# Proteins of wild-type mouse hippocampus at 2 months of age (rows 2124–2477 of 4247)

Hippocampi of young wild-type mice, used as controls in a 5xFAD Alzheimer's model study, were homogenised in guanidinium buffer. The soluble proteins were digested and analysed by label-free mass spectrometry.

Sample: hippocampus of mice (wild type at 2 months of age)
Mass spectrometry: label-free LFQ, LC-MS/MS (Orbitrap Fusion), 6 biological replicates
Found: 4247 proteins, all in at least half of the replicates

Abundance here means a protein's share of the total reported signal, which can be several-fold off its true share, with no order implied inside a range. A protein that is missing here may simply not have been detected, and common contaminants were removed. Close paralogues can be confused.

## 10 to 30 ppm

| Gene | Description |
| --- | --- |
| Abcb8 | Mitochondrial potassium channel ATP-binding subunit |
| Abhd10 | Palmitoyl-protein thioesterase ABHD10, mitochondrial |
| Abhd11 | sn-1-specific diacylglycerol lipase ABHD11 |
| Acaca | Acetyl-CoA carboxylase 1 |
| Acap2 | Arf-GAP with coiled-coil, ANK repeat and PH domain-containing protein 2 |
| Ace | Angiotensin-converting enzyme |
| Acot11 | Acyl-coenzyme A thioesterase 11 |
| Acsl3 | Fatty acid CoA ligase Acsl3 |
| Acss1 | Acetyl-coenzyme A synthetase 2-like, mitochondrial |
| Acss2 | Acetyl-coenzyme A synthetase, cytoplasmic |
| Acyp2 | Acylphosphatase-2 |
| Adam32 | Disintegrin and metalloproteinase domain-containing protein 32 |
| Adcy1 | Adenylate cyclase type 1 |
| Adcy5 | Adenylate cyclase type 5 |
| Adgrb1 | Adhesion G protein-coupled receptor B1 |
| Adgrb3 | Adhesion G protein-coupled receptor B3 |
| Adissp | Adipose-secreted signaling protein |
| Adprs | ADP-ribosylhydrolase ARH3 |
| Agpat3 | 1-acyl-sn-glycerol-3-phosphate acyltransferase gamma |
| Ahnak | AHNAK nucleoprotein |
| Aimp2 | Aminoacyl tRNA synthase complex-interacting multifunctional protein 2 |
| Aip | AH receptor-interacting protein |
| Ajm1 | Apical junction component 1 homolog |
| Akap12 | A-kinase anchor protein 12 |
| Akap9 | A-kinase anchor protein 9 |
| Akr1e2 | 1,5-anhydro-D-fructose reductase |
| Aldh18a1 | Delta-1-pyrroline-5-carboxylate synthase |
| Ampd2 | AMP deaminase 2 |
| Ank1 | Ankyrin-1 |
| Ankfy1 | Rabankyrin-5 |
| Anp32b | Acidic leucine-rich nuclear phosphoprotein 32 family member B |
| Anxa2 | Annexin A2 |
| Ap1s1 | AP-1 complex subunit sigma-1A |
| Ap3s1 | AP-3 complex subunit sigma-1 |
| Arfgef3 | Brefeldin A-inhibited guanine nucleotide-exchange protein 3 |
| Arhgap26 | Rho GTPase-activating protein 26 |
| Arhgap32 | Rho GTPase-activating protein 32 |
| Arhgef9 | Rho guanine nucleotide exchange factor 9 |
| Arl15 | ADP-ribosylation factor-like protein 15 |
| Armc8 | Armadillo repeat-containing protein 8 |
| Asns | Asparagine synthetase [glutamine-hydrolyzing] |
| Atg7 | Ubiquitin-like modifier-activating enzyme ATG7 |
| Atp9a | Probable phospholipid-transporting ATPase IIA |
| Bag5 | BAG family molecular chaperone regulator 5 |
| Bcap31 | B-cell receptor-associated protein 31 |
| Bclaf1 | Bcl-2-associated transcription factor 1 |
| Bcr | Breakpoint cluster region protein |
| Bri3bp | BRI3-binding protein |
| Bub3 | Mitotic checkpoint protein BUB3 |
| C1qc | Complement C1q subcomponent subunit C |
| C2cd4c | C2 calcium-dependent domain-containing protein 4C |
| Ca4 | Carbonic anhydrase 4 |
| Cacna1a | Voltage-dependent P/Q-type calcium channel subunit alpha-1A |
| Cacnb1 | Voltage-dependent L-type calcium channel subunit beta-1 |
| Cacng3 | Voltage-dependent calcium channel gamma-3 subunit |
| Camkk2 | Calcium/calmodulin-dependent protein kinase kinase 2 |
| Camsap2 | Calmodulin-regulated spectrin-associated protein 2 |
| Cbx5 | Chromobox protein homolog 5 |
| Ccdc47 | PAT complex subunit CCDC47 |
| Ccsap | Centriole, cilia and spindle-associated protein |
| Cd82 | CD82 antigen |
| Chgb | Secretogranin-1 |
| Chmp6 | Charged multivesicular body protein 6 |
| Chp1 | Calcineurin B homologous protein 1 |
| Chtop | Chromatin target of PRMT1 protein |
| Cirbp | Cold-inducible RNA-binding protein |
| Clptm1 | Putative lipid scramblase CLPTM1 |
| Cmbl | Carboxymethylenebutenolidase homolog |
| Cmpk2 | UMP-CMP kinase 2, mitochondrial |
| Cmtm5 | CKLF-like MARVEL transmembrane domain-containing protein 5 |
| Cnpy2 | Protein canopy homolog 2 |
| Cnr1 | Cannabinoid receptor 1 |
| Col1a1 | Collagen alpha-1(I) chain |
| Copg2 | Coatomer subunit gamma-2 |
| Cpeb3 | Cytoplasmic polyadenylation element-binding protein 3 |
| Crtc1 | CREB-regulated transcription coactivator 1 |
| Cryzl1 | Quinone oxidoreductase-like protein 1 |
| Ctnnd1 | Catenin delta-1 |
| Cyld | Ubiquitin carboxyl-terminal hydrolase CYLD |
| Czib | CXXC motif containing zinc binding protein |
| Daam1 | Disheveled-associated activator of morphogenesis 1 |
| Dazap1 | DAZ-associated protein 1 |
| Dcun1d1 | DCN1-like protein 1 |
| Denr | Density-regulated protein |
| Dgkh | Diacylglycerol kinase eta |
| Diaph1 | Protein diaphanous homolog 1 |
| Dip2c | Dip2c protein |
| Dmac2 | Distal membrane-arm assembly complex protein 2 |
| Dmd | Dystrophin |
| Dnaja4 | DnaJ homolog subfamily A member 4 |
| Dnajc13 | DnaJ heat shock protein family (Hsp40) member C13 |
| Dock9 | Dedicator of cytokinesis protein 9 |
| Drg1 | Developmentally-regulated GTP-binding protein 1 |
| Dtna | Dystrobrevin alpha |
| Ech1 | Delta(3,5)-Delta(2,4)-dienoyl-CoA isomerase, mitochondrial |
| Echdc1 | Ethylmalonyl-CoA decarboxylase |
| Ecpas | Proteasome adapter and scaffold protein ECM29 |
| Eef1e1 | Eukaryotic translation elongation factor 1 epsilon-1 |
| Efnb2 | Ephrin-B2 |
| Eif3g | Eukaryotic translation initiation factor 3 subunit G |
| Eif3k | Eukaryotic translation initiation factor 3 subunit K |
| Eif4g2 | Eukaryotic translation initiation factor 4 gamma 2 |
| Elp1 | Elongator complex protein 1 |
| Enah | Protein enabled homolog |
| Erc1 | ELKS/Rab6-interacting/CAST family member 1 |
| F8a1 | 40-kDa huntingtin-associated protein |
| Fah | Fumarylacetoacetase |
| Fam114a2 | Protein FAM114A2 |
| FAM120A | Constitutive coactivator of PPAR-gamma-like protein 1 |
| Fam169a | Soluble lamin-associated protein of 75 kDa |
| Fam177a1 | Protein FAM177A1 |
| Fam241b | Protein FAM241B |
| Fbll1 | RNA 2'-O-methyltransferase FBLL1 |
| Fhl1 | Four and a half LIM domains protein 1 |
| Flad1 | FAD synthase |
| Flna | Filamin-A |
| Frrs1l | DOMON domain-containing protein FRRS1L |
| G3bp1 | Ras GTPase-activating protein-binding protein 1 |
| Gabarapl1/Gabarap | Gamma-aminobutyric acid receptor-associated protein-like 1 |
| Gapvd1 | GTPase-activating protein and VPS9 domain-containing protein 1 |
| Gcsh | Glycine cleavage system H protein, mitochondrial |
| Gde1 | Glycerophosphodiester phosphodiesterase 1 |
| Get4 | Golgi to ER traffic protein 4 homolog |
| Gfm1 | Elongation factor G, mitochondrial |
| Gga1 | ADP-ribosylation factor-binding protein GGA1 |
| Gga3 | ADP-ribosylation factor-binding protein GGA3 |
| Ggct | Gamma-glutamylcyclotransferase |
| Gid8 | Glucose-induced degradation protein 8 homolog |
| Glg1 | Golgi apparatus protein 1 |
| Gmppb | Mannose-1-phosphate guanylyltransferase catalytic subunit beta |
| Gnai3 | Guanine nucleotide-binding protein G(i) subunit alpha-3 |
| Gpc4 | Glypican-4 |
| Grk6 | G protein-coupled receptor kinase 6 |
| Grm7 | Metabotropic glutamate receptor 7 |
| Gstm7 | Glutathione S-transferase Mu 7 |
| Gtf2i | General transcription factor II-I |
| Habp4 | Intracellular hyaluronan-binding protein 4 |
| Hacd2 | Very-long-chain (3R)-3-hydroxyacyl-CoA dehydratase 2 |
| Hdac2 | Histone deacetylase 2 |
| Hdac4 | Histone deacetylase 4 |
| Hddc2 | 5'-deoxynucleotidase HDDC2 |
| Herc2 | E3 ubiquitin-protein ligase HERC2 |
| Hnmt | Histamine N-methyltransferase |
| Hook3 | Protein Hook homolog 3 |
| Hpx | Hemopexin |
| Hsd17b8 | (3R)-3-hydroxyacyl-CoA dehydrogenase |
| Htra2 | Serine protease HTRA2, mitochondrial |
| Ide | Insulin-degrading enzyme |
| Inf2 | Inverted formin-2 |
| Irgq | Immunity-related GTPase family Q protein |
| Isca2 | Iron-sulfur cluster assembly 2 homolog, mitochondrial |
| Iscu | Iron-sulfur cluster assembly enzyme ISCU |
| Ist1 | IST1 homolog |
| Itgav | Integrin alpha-V |
| Itm2b | Integral membrane protein 2B |
| Itm2c | Integral membrane protein 2C |
| Kcna2 | Potassium voltage-gated channel subfamily A member 2 |
| Kcnj10 | ATP-sensitive inward rectifier potassium channel 10 |
| Kcnq2 | Potassium voltage-gated channel subfamily KQT member 2 |
| Khdrbs3 | KH domain-containing, RNA-binding, signal transduction-associated protein 3 |
| Kifap3 | Kinesin-associated protein 3 |
| Kit | Mast/stem cell growth factor receptor Kit |
| Kpna1 | Importin subunit alpha-5 |
| Ksr1 | Kinase suppressor of Ras 1 |
| Ktn1 | Kinectin |
| Lamp1 | Lysosome-associated membrane glycoprotein 1 |
| Lamtor1 | Ragulator complex protein LAMTOR1 |
| Lamtor5 | Ragulator complex protein LAMTOR5 |
| Larp1 | La-related protein 1 |
| Lin7b | Protein lin-7 homolog B |
| Lynx1 | Ly-6/neurotoxin-like protein 1 |
| Lztfl1 | Leucine zipper transcription factor-like protein 1 |
| Macrod1 | ADP-ribose glycohydrolase MACROD1 |
| Magi2 | Membrane-associated guanylate kinase, WW and PDZ domain-containing protein 2 |
| Magoh/Magohb | Protein mago nashi homolog |
| Manf | Mesencephalic astrocyte-derived neurotrophic factor |
| Map7d2 | MAP7 domain-containing protein 2 |
| Mapk8ip3 | C-Jun-amino-terminal kinase-interacting protein 3 |
| Micos10 | MICOS complex subunit Mic10 |
| Mien1 | Migration and invasion enhancer 1 |
| Mprip | Myosin phosphatase Rho-interacting protein |
| Mt3 | Metallothionein-3 |
| Mtfp1 | Mitochondrial fission process protein 1 |
| Mug1 | Murinoglobulin-1 |
| Mydgf | Myeloid-derived growth factor |
| Myh1 | Myosin-1 |
| Mylk | Myosin light chain kinase, smooth muscle |
| Naa15 | N-alpha-acetyltransferase 15, NatA auxiliary subunit |
| Nagk | N-acetyl-D-glucosamine kinase |
| Nans | N-acetylneuraminate-9-phosphate synthase |
| Ndel1 | Nuclear distribution protein nudE-like 1 |
| Ndufaf2 | NADH dehydrogenase [ubiquinone] 1 alpha subcomplex assembly factor 2 |
| Ndufv3 | NADH:ubiquinone oxidoreductase core subunit V3 |
| Neb | Nebulin |
| Neo1 | Neogenin |
| Nid1 | Nidogen-1 |
| Nit2 | Omega-amidase NIT2 |
| Nmral1 | NmrA-like family domain-containing protein 1 |
| Nop58 | Nucleolar protein 58 |
| Nploc4 | Nuclear protein localization protein 4 homolog |
| Nt5m | 5'(3')-deoxyribonucleotidase, mitochondrial |
| Ocrl | Inositol polyphosphate 5-phosphatase OCRL |
| Opa3 | Optic atrophy 3 protein homolog |
| Opalin | Opalin |
| Oplah | 5-oxoprolinase |
| Oscp1 | Protein OSCP1 |
| Oxsr1 | Serine/threonine-protein kinase OSR1 |
| Pakap | PALM2-AKAP2 fusion protein |
| Pcbp3 | Poly(rC)-binding protein 3 |
| Pde4d | 3',5'-cyclic-AMP phosphodiesterase 4D |
| Pdp1 | [Pyruvate dehydrogenase [acetyl-transferring]]-phosphatase 1, mitochondrial |
| Pdpk1 | 3-phosphoinositide-dependent protein kinase 1 |
| Pfdn4 | Prefoldin subunit 4 |
| Pfkfb2 | 6-phosphofructo-2-kinase/fructose-2,6-bisphosphatase 2 |
| Pgam2 | Phosphoglycerate mutase 2 |
| Pgam5 | Serine/threonine-protein phosphatase PGAM5, mitochondrial |
| Pgm3 | Phosphoacetylglucosamine mutase |
| Pgrmc2 | Membrane-associated progesterone receptor component 2 |
| Pigs | GPI-anchor transamidase component PIGS |
| Pik3r1 | Phosphatidylinositol 3-kinase regulatory subunit alpha |
| Pitpnc1 | Cytoplasmic phosphatidylinositol transfer protein 1 |
| Pitrm1 | Presequence protease, mitochondrial |
| Pkia | cAMP-dependent protein kinase inhibitor alpha |
| Plch1 | 1-phosphatidylinositol 4,5-bisphosphate phosphodiesterase eta-1 |
| Plcl1 | Inactive phospholipase C-like protein 1 |
| Plin3 | Perilipin-3 |
| Pllp | Plasmolipin |
| Plxnb1 | Plexin-B1 |
| Pmpcb | Mitochondrial-processing peptidase subunit beta |
| Pnpo | Pyridoxine-5'-phosphate oxidase |
| Polr2h | DNA-directed RNA polymerases I, II, and III subunit RPABC3 |
| Pomc | Pro-opiomelanocortin |
| Ppp1r13b | Apoptosis-stimulating of p53 protein 1 |
| Ppp6r2 | Serine/threonine-protein phosphatase 6 regulatory subunit 2 |
| Ppp6r3 | Serine/threonine-protein phosphatase 6 regulatory subunit 3 |
| Prickle2 | Prickle-like protein 2 |
| Prkag2 | 5'-AMP-activated protein kinase subunit gamma-2 |
| Prmt8 | Protein arginine N-methyltransferase 8 |
| Prodh | Proline dehydrogenase 1, mitochondrial |
| Prps1l1 | Ribose-phosphate pyrophosphokinase |
| Prune2 | Protein prune homolog 2 |
| Ptdss1 | Phosphatidylserine synthase 1 |
| Ptgds | Prostaglandin-H2 D-isomerase |
| Ptgr2 | Prostaglandin reductase 2 |
| Ptp4a1 | Protein tyrosine phosphatase type IVA 1 |
| Ptrh2 | Peptidyl-tRNA hydrolase 2, mitochondrial |
| Purg | Purine-rich element-binding protein gamma |
| Q8C3W1 | Uncharacterized protein C1orf198 homolog |
| Qki | KH domain-containing RNA-binding protein QKI |
| Rab11fip5 | Rab11 family-interacting protein 5 |
| Rab31 | Ras-related protein Rab-31 |
| Rab4a | Ras-related protein Rab-4A |
| Rab6a | Ras-related protein Rab-6A |
| Rabggtb | Geranylgeranyl transferase type-2 subunit beta |
| Rasgrf1 | Ras-specific guanine nucleotide-releasing factor 1 |
| Rbfox1/Rbfox2 | RNA binding protein fox-1 homolog 1 |
| Rbm25 | RNA-binding protein 25 |
| Rbm39 | RNA-binding protein 39 |
| Rbm8a | RNA-binding protein 8A |
| Rbp1 | Retinol-binding protein 1 |
| Reep2 | Receptor expression-enhancing protein 2 |
| Rgs6 | Regulator of G-protein signaling 6 |
| Rgs7bp | Regulator of G-protein signaling 7-binding protein |
| Rnf214 | RING finger protein 214 |
| Rpl29 | Large ribosomal subunit protein eL29 |
| Rptor | Regulatory-associated protein of mTOR |
| Rraga | Ras-related GTP-binding protein A |
| Rundc3a | RUN domain-containing protein 3A |
| Sar1b | Small COPII coat GTPase SAR1B |
| Sarnp | SAP domain-containing ribonucleoprotein |
| Scfd1 | Sec1 family domain-containing protein 1 |
| Scoc | Short coiled-coil protein |
| Sdr39u1 | Epimerase family protein SDR39U1 |
| Sec24b | SEC24 homolog B, COPII coat complex component |
| Serpina1d | Alpha-1-antitrypsin 1-4 |
| Sf1 | Splicing factor 1 |
| Sf3b2 | Splicing factor 3B subunit 2 |
| Slc16a1 | Monocarboxylate transporter 1 |
| Slc25a23 | Mitochondrial adenyl nucleotide antiporter SLC25A23 |
| Slc2a13 | Proton myo-inositol cotransporter |
| Slc38a3 | Sodium-coupled neutral amino acid transporter 3 |
| Slc39a10 | Zinc transporter ZIP10 |
| Slc4a7 | Sodium bicarbonate cotransporter 3 |
| Slc7a5 | Large neutral amino acids transporter small subunit 1 |
| Slc7a8 | Large neutral amino acids transporter small subunit 2 |
| Slc9a1 | Sodium/hydrogen exchanger 1 |
| Slc9a6 | Sodium/hydrogen exchanger 6 |
| Slirp | SRA stem-loop-interacting RNA-binding protein, mitochondrial |
| Smap2 | Stromal membrane-associated protein 2 |
| Smarcc2 | SWI/SNF complex subunit SMARCC2 |
| Snap29 | Synaptosomal-associated protein 29 |
| Snrpa | U1 small nuclear ribonucleoprotein A |
| Snrpg | Small nuclear ribonucleoprotein G |
| Sord | Sorbitol dehydrogenase |
| Specc1 | Cytospin-B |
| Spen | Msx2-interacting protein |
| Srp54 | Signal recognition particle subunit SRP54 |
| Srp72 | Signal recognition particle subunit SRP72 |
| Srpk2 | SRSF protein kinase 2 |
| Srsf10 | Serine/arginine-rich splicing factor 10 |
| Ssr4 | Translocon-associated protein subunit delta |
| Stt3b | Dolichyl-diphosphooligosaccharide--protein glycosyltransferase subunit STT3B |
| Stub1 | E3 ubiquitin-protein ligase CHIP |
| Stx6 | Syntaxin-6 |
| Synj2bp | Synaptojanin-2-binding protein |
| Synrg | Synergin gamma |
| Syt1 |  |
| Syt17 | Synaptotagmin-17 |
| Syt2 | Synaptotagmin-2 |
| Syt5 | Synaptotagmin-5 |
| Tagln | Transgelin |
| Tagln2 | Transgelin-2 |
| Tbc1d15 | TBC1 domain family member 15 |
| Tcea1 | Transcription elongation factor A protein 1 |
| Tenm4 | Teneurin-4 |
| Tf | Serotransferrin |
| Tfam | Transcription factor A, mitochondrial |
| Thnsl1 | Threonine synthase-like 1 |
| Thrap3 | Thyroid hormone receptor-associated protein 3 |
| Thumpd1 | THUMP domain-containing protein 1 |
| Tigar | Fructose-2,6-bisphosphatase TIGAR |
| Tjp1 | Tight junction protein 1 |
| Tm9sf2 | Transmembrane 9 superfamily member 2 |
| Tmem256 | Transmembrane protein 256 |
| Tmem263 | Transmembrane protein 263 |
| Tmod1 | Tropomodulin-1 |
| Tmpo | Lamina-associated polypeptide 2, isoforms beta/delta/epsilon/gamma |
| Top2b | DNA topoisomerase 2-beta |
| Tpm2 | Tropomyosin beta chain |
| Tra2b | Transformer-2 protein homolog beta |
| Trappc3 | Trafficking protein particle complex subunit 3 |
| Trappc4 | Trafficking protein particle complex subunit 4 |
| Trappc5 | Trafficking protein particle complex subunit 5 |
| Trim32 | E3 ubiquitin-protein ligase TRIM32 |
| Trim46 | Tripartite motif-containing protein 46 |
| Trim9 | E3 ubiquitin-protein ligase TRIM9 |
| Trnt1 | CCA tRNA nucleotidyltransferase 1, mitochondrial |
| Trp53i11 | Tumor protein p53-inducible protein 11 |
| Tsc22d1 | TSC22 domain family protein 1 |
| Tsg101 | Tumor susceptibility gene 101 protein |
| Ttc39a | Tetratricopeptide repeat protein 39A |
| Ttll12 | Tubulin--tyrosine ligase-like protein 12 |
| Tuba8 | Tubulin alpha-8 chain |
| Txndc5 | Thioredoxin domain-containing protein 5 |
| Uba6 | Ubiquitin-like modifier-activating enzyme 6 |
| Ubtf | Nucleolar transcription factor 1 |
| Ufc1 | Ubiquitin-fold modifier-conjugating enzyme 1 |
| Usp24 | Ubiquitin carboxyl-terminal hydrolase 24 |
| Vps16 | Vacuolar protein sorting-associated protein 16 homolog |
| Vti1b | Vesicle transport through interaction with t-SNAREs homolog 1B |
| Vwa5a | von Willebrand factor A domain-containing protein 5A |
| Wdr26 | WD repeat-containing protein 26 |
| Wdr54 | WD repeat-containing protein 54 |
| Zc2hc1a | Zinc finger C2HC domain-containing protein 1A |